# Danio rerio phb2b – Prohibitin

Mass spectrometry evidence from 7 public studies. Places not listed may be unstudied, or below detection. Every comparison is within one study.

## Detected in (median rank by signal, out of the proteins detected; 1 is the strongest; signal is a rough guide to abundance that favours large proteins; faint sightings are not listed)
PAC2 cells | #63 of 6400 (1 study)
sperm | #520 of 4700 (1 study)
ventricle | #1100 of 5000 (1 study)
atrium | #1300 of 5300 (1 study)
larval trunk | #1500 of 5700 (1 study)
embryo | #1400 of 3800 (1 study)
endothelial cells | #1200 of 2000 (1 study)
liver | #2100 of 5200 (1 study)